## 2-dehydro-3-deoxy-phosphogluconate aldolase (eda), Helicobacter pylori

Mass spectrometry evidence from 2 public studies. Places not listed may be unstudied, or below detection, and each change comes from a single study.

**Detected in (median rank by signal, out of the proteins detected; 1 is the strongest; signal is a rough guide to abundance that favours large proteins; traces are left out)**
* cultured cells  no. 240 of 1900 (2 studies, 150 to 320)

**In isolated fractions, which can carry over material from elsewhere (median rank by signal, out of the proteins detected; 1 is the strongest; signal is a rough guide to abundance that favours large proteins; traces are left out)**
* cultured cells, shaving supernatant  no. 210 of 800 (1 study)

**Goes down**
* shaving supernatant of live Helicobacter pylori strain J99 cells; trypsin shaving vs no trypsin, 30 min, unfixed cells: 1.7× (n=4)
* shaving supernatant of live Helicobacter pylori strain J99 cells; trypsin shaving vs no trypsin, 10 min, PFA-fixed cells: 1.5× (n=4)